Title: Oaz3 Ornithine decarboxylase antizyme 3 in Rattus norvegicus [A1BPI0]

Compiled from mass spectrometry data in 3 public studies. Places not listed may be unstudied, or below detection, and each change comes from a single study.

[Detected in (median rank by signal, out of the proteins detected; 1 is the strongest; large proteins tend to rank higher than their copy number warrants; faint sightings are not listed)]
- testis | #260 of 2900 (3 studies, 180 to 280)

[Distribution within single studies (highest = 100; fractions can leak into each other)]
- testis 100

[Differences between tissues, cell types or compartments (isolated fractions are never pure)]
- testis vs liver, both fresh frozen [Rattus norvegicus]: quantified only in testis frozen (n=4)